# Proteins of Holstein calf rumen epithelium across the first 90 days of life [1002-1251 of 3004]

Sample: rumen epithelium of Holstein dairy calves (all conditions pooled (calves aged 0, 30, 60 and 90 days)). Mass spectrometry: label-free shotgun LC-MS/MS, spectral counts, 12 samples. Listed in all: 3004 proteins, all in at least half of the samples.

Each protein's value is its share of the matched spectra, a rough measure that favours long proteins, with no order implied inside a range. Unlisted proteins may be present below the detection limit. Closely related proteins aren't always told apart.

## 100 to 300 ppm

| Gene | Protein id | Description |
| --- | --- | --- |
| A0A3Q1N3I9 | A0A3Q1N3I9 | Ig-like domain-containing protein |
| A0AAF6Z4H2 | A0AAF6Z4H2 | ATP synthase F(0) complex subunit e, mitochondrial |
| ACAD9 | A0A3Q1MP25 | Complex I assembly factor ACAD9, mitochondrial |
| AGRN | A0A3Q1LTY7 | Agrin |
| AK1 | P00570 | Adenylate kinase isoenzyme 1 |
| AK3 | P08760 | GTP:AMP phosphotransferase AK3, mitochondrial |
| AKR1B1 | P16116 | Aldo-keto reductase family 1 member B1 |
| ALDH4A1 | A7YWE4 | Delta-1-pyrroline-5-carboxylate dehydrogenase, mitochondrial |
| ALDOC | A0A3S5ZPB0 | Fructose-bisphosphate aldolase |
| ANKFY1 | A0A3Q1MD15 | Rabankyrin-5 |
| ANXA3 | Q3SWX7 | Annexin A3 |
| AOX1 | P48034 | Aldehyde oxidase 1 |
| AP1B1 | A0AAA9T8P4 | AP complex subunit beta |
| AP3B1 | Q32PG1 | AP-3 complex subunit beta-1 |
| AP3D1 | Q865S1 | AP-3 complex subunit delta-1 |
| API5 | E1BEI0 | Apoptosis inhibitor 5 |
| APMAP | Q3T0E5 | Adipocyte plasma membrane-associated protein |
| APOH | P17690 | Beta-2-glycoprotein 1 |
| ARF6 | A0AAA9TT41 | ADP-ribosylation factor 6 |
| ARHGAP1 | A0AAA9SMB1 | Rho GTPase activating protein 1 |
| ARL8B | Q2KI07 | ADP-ribosylation factor-like protein 8B |
| ARPC3 | Q3T035 | Actin-related protein 2/3 complex subunit 3 |
| ASPH | Q28056 | Aspartyl/asparaginyl beta-hydroxylase |
| ATAD3 | A7YWC4 | ATPase family AAA domain-containing protein 3 |
| ATP5PF | P02721 | ATP synthase peripheral stalk subunit F6, mitochondrial |
| ATP6V1E1 | P11019 | V-type proton ATPase subunit E 1 |
| BANF1 | P61283 | Barrier-to-autointegration factor |
| BCAM | Q9MZ08 | Basal cell adhesion molecule |
| BCKDHB | P21839 | 2-oxoisovalerate dehydrogenase subunit beta, mitochondrial |
| BCL2L13 | A0AAA9SC71 | BCL2 like 13 |
| BPHL | F1MFG7 | Biphenyl hydrolase like |
| BTHRG | Q9BGU1 | Histidine-rich glycoprotein |
| C1QBP | Q3T0B6 | Complement component 1 Q subcomponent-binding protein, mitochondrial |
| C23H6orf132 | A0A3Q1LLX1 | Chromosome 23 C6orf132 homolog |
| CAPRIN1 | Q1LZB6 | Caprin-1 |
| CATHL1 | P22226 | Cathelicidin-1 |
| CAV1 | P79132 | Caveolin-1 |
| CBR4 | A4IFA7 | 3-oxoacyl-[acyl-carrier-protein] reductase |
| CCAR1 | Q17R04 | Cell division cycle and apoptosis regulator protein 1 |
| CFH | Q28085 | Complement factor H |
| CHCHD3 | Q5E9D3 | MICOS complex subunit MIC19 |
| CHORDC1 | Q29RL2 | Cysteine and histidine-rich domain-containing protein 1 |
| CLEC3B | Q2KIS7 | Tetranectin |
| CLTB | P04975 | Clathrin light chain B |
| CNN3 | Q32L92 | Calponin-3 |
| COL5A2 | F1N2Y2 | Collagen type V alpha 2 chain |
| COLGALT1 | A5PK45 | Procollagen galactosyltransferase 1 |
| COPE | Q28104 | Coatomer subunit epsilon |
| COPS6 | A6QQ21 | COP9 signalosome complex subunit 6 |
| CORO1A | Q92176 | Coronin-1A |
| COX5A | P00426 | Cytochrome c oxidase subunit 5A, mitochondrial |
| COX6C | P04038 | Cytochrome c oxidase subunit 6C |
| CPNE1 | Q08DB4 | Copine-1 |
| CRAT | Q08DN5 | Carnitine O-acetyltransferase |
| CRIP2 | Q0VFX8 | Cysteine-rich protein 2 |
| CRISP3 | Q3ZCL0 | Cysteine-rich secretory protein 2 |
| CSTB | P25417 | Cystatin-B |
| CTSC | Q3ZCJ8 | Dipeptidyl peptidase 1 |
| CYB5A | P00171 | Cytochrome b5 |
| DBN1 | A0A3S5ZP47 | Drebrin |
| DDAH2 | Q3SX44 | Putative hydrolase DDAH2 |
| DDX19A | Q3ZBV2 | ATP-dependent RNA helicase DDX19A |
| DHRS4 | Q8SPU8 | Dehydrogenase/reductase SDR family member 4 |
| DLG1 | A0A3Q1MC76 | Disks large homolog 1 |
| DNAJA1 | Q5E954 | DnaJ homolog subfamily A member 1 |
| DYNLL1 | P61285 | Dynein light chain 1, cytoplasmic |
| EEF1B | Q5E983 | Elongation factor 1-beta |
| EFEMP1 | A0A3Q1MIU1 | EGF-containing fibulin-like extracellular matrix protein 1 |
| EHD4 | E1BJV0 | EH domain containing 4 |
| EIF1 | Q5E938 | Eukaryotic translation initiation factor 1 |
| EIF3F | E1BLZ8 | Eukaryotic translation initiation factor 3 subunit F |
| EIF3G | Q3ZC12 | Eukaryotic translation initiation factor 3 subunit G |
| EIF3K | Q3T0V3 | Eukaryotic translation initiation factor 3 subunit K |
| EIF3M | Q3T148 | Eukaryotic translation initiation factor 3 subunit M |
| EIF5B | F1N6Y7 | Eukaryotic translation initiation factor 5B |
| EIF6 | Q9TU47 | Eukaryotic translation initiation factor 6 |
| EMC1 | A0A3Q1M901 | ER membrane protein complex subunit 1 |
| F1N7H2 | F1N7H2 | Methyltransferase type 11 domain-containing protein |
| FAHD2B | Q2KIB0 | Oxaloacetate tautomerase FAHD2B, mitochondrial |
| FAM162A | Q2NKR7 | Protein FAM162A |
| FDPS | Q8WMY2 | Farnesyl pyrophosphate synthase |
| FERMT2 | A0AAA9SXS5 | FERM domain containing kindlin 2 |
| FKBP1A | P18203 | Peptidyl-prolyl cis-trans isomerase FKBP1A |
| FKBP3 | P26884 | Peptidyl-prolyl cis-trans isomerase FKBP3 |
| FLJ20699 | Q0V7L6 | Tetratricopeptide repeat protein 38 |
| FLNC | A0A3Q1M304 | Filamin C |
| FMOD | P13605 | Fibromodulin |
| FTH1 | O46414 | Ferritin heavy chain |
| FUS | Q28009 | RNA-binding protein FUS |
| GALK1 | A6H768 | Galactokinase |
| GET3 | A5PJI5 | ATPase GET3 |
| GIPC1 | E1BJQ7 | GIPC PDZ domain containing family member 1 |
| GNAS | P04896 | Guanine nucleotide-binding protein G(s) subunit alpha isoforms short |
| GNPDA1 | A4FV08 | Glucosamine-6-phosphate deaminase 1 |
| GRB2 | Q3T0F9 | Growth factor receptor-bound protein 2 |
| GRPEL1 | Q3SZC1 | GrpE protein homolog 1, mitochondrial |
| GSDMC | Q2KJ26 | Gasdermin C |
| GSTT2 | A0ABI0P3R2 | Glutathione S-transferase theta 2 |
| HIBADH | Q2HJD7 | 3-hydroxyisobutyrate dehydrogenase, mitochondrial |
| HINT1 | P62958 | Adenosine 5'-monophosphoramidase HINT1 |
| HIP1R | A0AAA9TRR7 | Huntingtin-interacting protein 1-related protein |
| HNRNPUL1 | F6Q807 | Heteroous nuclear ribonucleoprotein U like 1 |
| HSD17B8 | A0AAF6DLJ3 | (3R)-3-hydroxyacyl-CoA dehydrogenase |
| HSDL2 | A4FUZ6 | Hydroxysteroid dehydrogenase-like protein 2 |
| IDE | Q24K02 | Insulin-degrading enzyme |
| IDH3A | P41563 | Isocitrate dehydrogenase [NAD] subunit alpha, mitochondrial |
| IL1RN | O77482 | Interleukin-1 receptor antagonist protein |
| IL36A | A0AAA9TVE5 | Interleukin-1 |
| IST1 | Q3ZBV1 | IST1 homolog |
| KLC3 | Q2TBQ9 | Kinesin light chain 3 |
| KPNA4 | A0AAA9SI49 | Importin subunit alpha |
| LAMC2 | A0AAA9ST58 | Laminin subunit gamma-2 |
| LGALSL | A0A3Q1MR14 | Galectin |
| LRRC47 | A0AAA9TA93 | Leucine rich repeat containing 47 |
| LRRC59 | Q5E9X4 | Leucine-rich repeat-containing protein 59 |
| LTF | P24627 | Lactotransferrin |
| LYPLA2 | A0AAA9S0E0 | palmitoyl-protein hydrolase |
| MANF | P80513 | Mesencephalic astrocyte-derived neurotrophic factor |
| MAPK13 | Q3T0N5 | Mitogen-activated protein kinase 13 |
| MCCC1 | E1BGC1 | Methylcrotonoyl-CoA carboxylase subunit alpha, mitochondrial |
| MCM2 | A0AAA9RUK3 | DNA replication licensing factor MCM2 |
| MCM6 | Q2KIZ8 | DNA replication licensing factor MCM6 |
| MCM7 | Q3ZBH9 | DNA replication licensing factor MCM7 |
| METAP1 | A6QLA4 | Methionine aminopeptidase 1 |
| MIF | P80177 | Macrophage migration inhibitory factor |
| MRPL12 | Q7YR75 | Large ribosomal subunit protein bL12m |
| MT-CO2 | P68530 | Cytochrome c oxidase subunit 2 |
| MTPN | Q3T0F7 | Myotrophin |
| MYO18A | A0AAA9S813 | Unconventional myosin-XVIIIa |
| MYOF | F1N3I4 | Myoferlin |
| NAT1 | Q1JPA6 | Arylamine N-acetyltransferase 1 |
| NDUFA5 | P23935 | NADH dehydrogenase [ubiquinone] 1 alpha subcomplex subunit 5 |
| NDUFA6 | Q02366 | NADH dehydrogenase [ubiquinone] 1 alpha subcomplex subunit 6 |
| NDUFA8 | P42029 | NADH dehydrogenase [ubiquinone] 1 alpha subcomplex subunit 8 |
| NDUFB9 | Q02369 | NADH dehydrogenase [ubiquinone] 1 beta subcomplex subunit 9 |
| NDUFS3 | P23709 | NADH dehydrogenase [ubiquinone] iron-sulfur protein 3, mitochondrial |
| NDUFS5 | Q02379 | NADH dehydrogenase [ubiquinone] iron-sulfur protein 5 |
| NRAS | A5D7R9 | small monomeric GTPase |
| NSF | A0A3Q1LSE5 | Vesicle-fusing ATPase |
| NUDC | Q17QG2 | Nuclear migration protein nudC |
| NUDT21 | Q3ZCA2 | Cleavage and polyadenylation specificity factor subunit 5 |
| NUP155 | A0A3Q1M9F3 | Nuclear pore complex protein Nup155 |
| OLFML3 | Q0VCP3 | Olfactomedin-like protein 3 |
| OPA1 | A0A3Q1LJL3 | Dynamin-like GTPase OPA1, mitochondrial |
| OXCT1 | A0A3Q1LIX4 | Succinyl-CoA:3-ketoacid-coenzyme A transferase |
| P68432 | P68432 | Histone H3.1 |
| PABPC4 | F6RN21 | Polyadenylate-binding protein |
| PCOLCE | A0AAA9S0R0 | Procollagen C-endopeptidase enhancer |
| PDCD5 | Q2HJH9 | Programmed cell death protein 5 |
| PDCD6 | A0AAA9T4F5 | Programmed cell death protein 6 |
| PGLYRP1 | Q8SPP7 | Peptidoglycan recognition protein 1 |
| PGRMC1 | Q17QC0 | Membrane-associated progesterone receptor component 1 |
| PGRMC2 | F6QJJ8 | Membrane-associated progesterone receptor component 1 |
| PITPNA | Q2HJ54 | Phosphatidylinositol transfer protein alpha isoform |
| PKR | Q865A3 | Interferon-induced, double-stranded RNA-activated protein kinase |
| PLAA | A7Z055 | Phospholipase A-2-activating protein |
| PLBD1 | Q9GL30 | Phospholipase B-like 1 |
| PPP1R13L | F6RNH4 | Protein phosphatase 1 regulatory subunit 13 like |
| PPP1R7 | Q3T0W4 | Protein phosphatase 1 regulatory subunit 7 |
| PPP3CA | P48452 | Protein phosphatase 3 catalytic subunit alpha |
| PPP5C | F1N719 | Serine/threonine-protein phosphatase |
| PRMT5 | A7YW45 | Protein arginine N-methyltransferase 5 |
| PRPS1 | Q2HJ58 | Ribose-phosphate pyrophosphokinase 1 |
| PSIP1 | Q8MJG1 | PC4 and SFRS1-interacting protein |
| PSMB1 | Q2TBX6 | Proteasome subunit beta type-1 |
| PSMB3 | P33672 | Proteasome subunit beta type-3 |
| PSPC1 | Q1LZD9 | Paraspeckle component 1 |
| PTGS1 | O62664 | Prostaglandin G/H synthase 1 |
| PUF60 | Q2HJG2 | Poly(U)-binding-splicing factor PUF60 |
| PYGB | Q3B7M9 | Glycogen phosphorylase, brain form |
| Q2HJH3 | Q2HJH3 | Ester hydrolase C11orf54 homolog |
| RAB5B | F1MNI4 | RAB5B, member RAS onco family |
| RAB6A | F1MBF6 | RAB6A, member RAS onco family |
| RAC1 | P62998 | Ras-related C3 botulinum toxin substrate 1 |
| RALY | A0AAA9S4Z0 | RALY heteroous nuclear ribonucleoprotein |
| RBM39 | A0ABI0NMH2 | RNA binding motif protein 39 |
| RCN1 | G3N2L2 | Reticulocalbin-1 |
| RPL13 | Q56JZ1 | Large ribosomal subunit protein eL13 |
| RPL14 | Q3T0U2 | Large ribosomal subunit protein eL14 |
| RPL18 | Q5E973 | Large ribosomal subunit protein eL18 |
| RPL19 | Q3T0W9 | Large ribosomal subunit protein eL19 |
| RPL21 | Q861S4 | Large ribosomal subunit protein eL21 |
| RPL24 | Q862I1 | Large ribosomal subunit protein eL24 |
| RPS14 | A0A3Q1MCJ7 | Small ribosomal subunit protein uS11 |
| RPS17 | A5PK63 | Small ribosomal subunit protein eS17 |
| RPS24 | Q56JU9 | Small ribosomal subunit protein eS24 |
| RPS25 | Q56JX5 | Small ribosomal subunit protein eS25 |
| RPS26 | Q56JV1 | Small ribosomal subunit protein eS26 |
| S100A14 | Q3MHP3 | Protein S100-A14 |
| S100A16 | Q0VCM0 | Protein S100-A16 |
| SAE1 | A2VE14 | SUMO-activating enzyme subunit 1 |
| SCFD1 | A0AAA9RXC4 | Sec1 family domain-containing protein 1 |
| SEC22B | Q3T0L9 | Vesicle-trafficking protein SEC22b |
| SEPTIN8 | Q0VCP4 | Septin-8 |
| SERPINB4 | A6QPZ4 | SERPINB4 protein |
| SGTA | Q32LM2 | Small glutamine-rich tetratricopeptide repeat-containing protein alpha |
| SIRT2 | F6QK60 | NAD-dependent protein deacetylase sirtuin-2 |
| SKP1 | Q3ZCF3 | S-phase kinase-associated protein 1 |
| SLC25A1 | P79110 | Tricarboxylate transport protein, mitochondrial |
| SLC25A11 | P22292 | Mitochondrial 2-oxoglutarate/malate carrier protein |
| SLC25A12 | A0AAA9SCC8 | Solute carrier family 25 member 12 |
| SLC25A24 | A5PJZ1 | Mitochondrial adenyl nucleotide antiporter SLC25A24 |
| SMC1A | O97593 | Structural maintenance of chromosomes protein 1A |
| SNRPB | Q58DW4 | Small nuclear ribonucleoprotein-associated protein B' |
| SNX1 | Q05B62 | Sorting nexin-1 |
| SNX3 | Q1RMH8 | Sorting nexin-3 |
| SNX5 | Q3ZBM5 | Sorting nexin-5 |
| SOD2 | P41976 | Superoxide dismutase [Mn], mitochondrial |
| SOD3 | A0AAA9TFG3 | Superoxide dismutase |
| SORD | Q58D31 | Sorbitol dehydrogenase |
| SPTLC1 | Q3MHG1 | Serine palmitoyltransferase 1 |
| SRPRB | F1MLG1 | Signal recognition particle receptor subunit beta |
| SRSF2 | Q3MHR5 | Serine/arginine-rich splicing factor 2 |
| STK24 | A0AAA9SDZ0 | Serine/threonine-protein kinase 24 |
| STT3B | A5D7G6 | Dolichyl-diphosphooligosaccharide--protein glycosyltransferase subunit STT3B |
| STXBP2 | F1MHC2 | Syntaxin-binding protein 1 |
| SUB1 | A0A3Q1MMQ9 | Activated RNA polymerase II transcriptional coactivator p15 |
| SULT1B1 | Q3T0Y3 | Sulfotransferase 1B1 |
| SULT2B1 | A1A4N6 | Sulfotransferase |
| SUN1 | A0AAA9TPL0 | Sad1 and UNC84 domain containing 1 |
| THRAP3 | A0A3Q1NI32 | Thyroid hormone receptor associated protein 3 |
| TIMM13 | A1A4M0 | Mitochondrial import inner membrane translocase subunit |
| TIMM44 | E1B844 | Mitochondrial import inner membrane translocase subunit TIM44 |
| TMED2 | C3V9V7 | RNP24 |
| TMED9 | Q3T133 | Transmembrane emp24 domain-containing protein 9 |
| TNPO1 | Q3SYU7 | Transportin-1 |
| TNS1 | Q9GLM4 | Tensin-1 |
| TOM1 | A0A3Q1MAL1 | Target of myb1 membrane trafficking protein |
| TOMM40 | Q1LZB5 | Mitochondrial import receptor subunit TOM40 homolog |
| TOP2B | A0AAA9T1Q6 | DNA topoisomerase 2 |
| TPD52L2 | A0A3Q1MQD7 | TPD52 like 2 |
| TPT1 | Q5E984 | Translationally-controlled tumor protein |
| TSFM | P43896 | Elongation factor Ts, mitochondrial |
| TTR | O46375 | Transthyretin |
| TUBB4B | Q3MHM5 | Tubulin beta-4B chain |
| TWF1 | Q56JV6 | Twinfilin-1 |
| U2AF2 | Q24JZ8 | Splicing factor U2AF subunit |
| UBE2K | P61085 | Ubiquitin-conjugating enzyme E2 K |
| UBE2N | Q0P5K3 | Ubiquitin-conjugating enzyme E2 N |
| UBE2V2 | Q3SZ43 | Ubiquitin-conjugating enzyme E2 variant 2 |
| UGT1A6 | A0AAA9T3U6 | glucuronosyltransferase |
| UMPS | P31754 | Uridine 5'-monophosphate synthase |
| UPP1 | F1N0Y0 | Uridine phosphorylase |
| UQCRQ | P13271 | Cytochrome b-c1 complex subunit 8 |
| VAPB | A2VDZ9 | Vesicle-associated membrane protein-associated protein B |
| VDAC3 | Q9MZ13 | Non-selective voltage-gated ion channel VDAC3 |
| XPNPEP1 | Q1JPJ2 | Xaa-Pro aminopeptidase 1 |
| XPO7 | A0A3Q1MPR1 | Exportin 7 |
| YWHAH | P68509 | 14-3-3 protein eta |
| ZNF326 | F1MJM0 | DBIRD complex subunit ZNF326 |